Title: Tspan4 (Tetraspanin-4) in Mus musculus

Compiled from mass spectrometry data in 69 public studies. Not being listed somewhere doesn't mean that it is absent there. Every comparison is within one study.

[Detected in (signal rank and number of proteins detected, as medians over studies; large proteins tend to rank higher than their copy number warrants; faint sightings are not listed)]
• Hepa 1-6 cells | #610 of 4500 (1 study)
• kidney glomerulus | #1400 of 8800 (1 study)
• superior mesenteric artery | #950 of 2400 (1 study)
• thoracic aorta | #2300 of 7900 (1 study)
• mesangial cells | #1600 of 3500 (1 study)
• glomerulus | #2300 of 4200 (3 studies, 1200 to 2800)
• glomeruli | #3600 of 9700 (1 study)
• gonadal white adipocytes | #3600 of 7600 (1 study)
• brown adipose tissue | #3200 of 6000 (3 studies, 2400 to 3900)
• cardiomyocytes | #3100 of 5500 (1 study)
• liver | #3300 of 5700 (22 studies, middle half 2800 to 3700)
• spleen | #4000 of 8300 (3 studies, 3800 to 4500)
• NIH-3T3 cells | #3200 of 4900 (1 study)
• brain endothelial cells | #3500 of 5500 (1 study)
• kidney | #3800 of 6700 (5 studies, 3000 to 4000)
• lung | #4600 of 8200 (4 studies, 2700 to 5000)
• stomach | #4500 of 7700 (1 study)
• tenocytes | #4100 of 6200 (1 study)
• epididymal white adipose tissue | #4300 of 6700 (2 studies, 3800 to 4800)
• podocytes | #4600 of 7400 (1 study)
• pancreatic cancer cells | #4700 of 7100 (1 study)
• C2C12 cells | #4700 of 7200 (1 study)
• embryonic fibroblasts | #5200 of 8500 (4 studies, 4300 to 5900)
• IMG microglial cells | #5100 of 7800 (2 studies, 4900 to 5200)
• ML-1 cells | #4800 of 7000 (1 study)
• fibroblasts | #5500 of 7900 (1 study)
• hepatoma cells | #5800 of 8600 (1 study)

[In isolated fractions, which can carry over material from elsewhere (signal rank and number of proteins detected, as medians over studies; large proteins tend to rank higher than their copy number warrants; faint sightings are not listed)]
• 67NR cells, extracellular vesicles | #20 of 510 (1 study)
• B16-F1 cells, extracellular vesicles | #50 of 1500 (1 study)
• B16-F10 cells, extracellular vesicles | #62 of 1400 (2 studies, 49 to 74)
• B16-F1R2 cells, extracellular vesicles | #69 of 1500 (1 study)
• Melan-A cells, extracellular vesicles | #53 of 830 (1 study)
• K7M2 cells, extracellular vesicles | #52 of 700 (1 study)
• cultured cancer cell lines, extracellular vesicles | #130 of 1400 (1 study)
• RAW264.7 cells, exosomes | #110 of 790 (1 study)
• HCA1 hepatocellular carcinoma cells, extracellular vesicles | #100 of 560 (1 study)
• embryonic fibroblasts, cell surface | #130 of 570 (1 study)
• T-cell blasts, exosomes | #490 of 3100 (1 study)
• E0771 LM2 cells, plasma membrane | #880 of 3300 (1 study)
• T-cell blasts, T-cell immunological synaptosomes | #880 of 3300 (1 study)

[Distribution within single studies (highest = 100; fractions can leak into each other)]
• fractions of 4T1 cells: small extracellular vesicles 100, motile vesicles 16, large extracellular vesicles 5, blebbisomes 4, down to 2800 g pellet 2

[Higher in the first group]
• conditioned medium of lethally irradiated mouse 3T3-J2 fibroblast feeder cells | low-quality vs standard-quality feeder layer, medium at 16 h | 2.1× (n=3)
• primary CD4+ T cells from mice transduced with an empty vector | CD3/CD28 activation for 24 h vs non-stimulated, empty vector | quantified only in Control 24 h (n=4)
• primary CD4+ T cells from mice transduced with an empty vector | CD3/CD28 activation for 48 h vs non-stimulated, empty vector | quantified only in Control 48 h (n=4)
• kidney of C57BL/6J mice | 4 weeks vs 1 week of age | 1.6× (n=10)
• liver of C57BL/6N-background mice | Apc/Smad4 intestinal cancer cachexia vs wild-type littermates, females | 1.4× (n=2)
• liver of C57BL/6N-background mice | Apc/Smad4 intestinal cancer cachexia vs wild-type littermates, males | 1.6× (n=2)
• liver of male C57BL/6 mice | NPLC0393 vs no NPLC0393, both with CCl4 | 2× (n=3)
• liver of adult male CD2F1 mice | C26 tumour-bearing cachexia vs PBS control, both vehicle-treated | 1.8× (n=4)
• cultured primary mouse mast cells | IL-4 vs untreated | 2× (n=4)
• cultured primary mouse mast cells | IgE and IL-4 vs untreated | 2.6× (n=4)
• cultured primary mouse mast cells | IL-4 and IL-33 vs untreated | 1.9× (n=4)
• cultured primary mouse mast cells | IgE, IL-4 and IL-33 vs untreated | 3× (n=4)

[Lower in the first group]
• mouse 661W photoreceptor-derived cells | 50 uM H2O2 for 12 h vs untreated | 1.3× (n=3)
• secreted proteins in concentrated culture supernatant of mouse 9091 pancreatic cancer cells | trametinib plus nintedanib (7 days) vs untreated | 2.8× (n=3)
• mouse EPP2 pancreatic cancer cells with doxycycline-induced Cas9 | Elp3 knockout vs control, both with 50 nM rapamycin | 1.6× (n=5)
• medium conditioned for 24 h by gonadal white adipose tissue adipocytes from high-fat-diet-fed mice | medium from Atg7 knockout adipocytes vs medium from wild type adipocytes, both on high-fat diet | 1.8× (n=4)
• liver of male C57BL/6 mice | CCl4 vs olive oil control | 1.6× (n=3)
• livers of adult female mice after 24 h fasting | hepatocyte Tsc1 knockout with RagA GTP vs wild type | 1.4× (n=4)
• NIH3T3 mouse fibroblast stable clones expressing human Erk1 | Erk1 R84S vs wild-type Erk1, day 3 | 1.7× (n=3)
• primary hepatocytes isolated from liver of adult male C57BL/6NTac mice and 2D-cultured vs liver of adult male C57BL/6NTac mice | 24 h 2D culture of primary hepatocytes vs whole liver | quantified only in Liver (n=8)
• primary myoblasts isolated from mouse gastrocnemius muscle and expanded in culture | ERK inhibitor (24 h) vs DMSO | 2.1× (n=3)

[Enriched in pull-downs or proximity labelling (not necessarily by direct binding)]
• biotinylated proteins captured from hippocampal CA1 pyramidal neurons of mice | PSD95 intrabody-TurboID vs control TurboID, wild-type mice, 1 month | 2.7× (n=4)
• biotinylated proteins captured from hippocampal CA1 pyramidal neurons of mice | PSD95 intrabody-TurboID vs control TurboID | 3.1× (n=4)

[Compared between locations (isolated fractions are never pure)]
• extracellular vesicles from mouse 4T1 breast cancer cells | MoVes vs small EVs | 5.4× lower (n=3)
• extracellular vesicles from mouse 4T1 breast cancer cells | MoVes vs large EVs | 3.1× higher (n=3)
• Mus musculus T-cell blasts | TIS vs parental cell lysate | quantified only in CD4 TIS (n=3)
• Mus musculus T-cell blasts | exosomes vs parental cell lysate | quantified only in CD4 exosomes (n=3)
• Mus musculus T-cell blasts | TIS vs parental cell lysate | quantified only in CD8 TIS (n=3)
• Mus musculus T-cell blasts | exosomes vs parental cell lysate | quantified only in CD8 exosomes (n=3)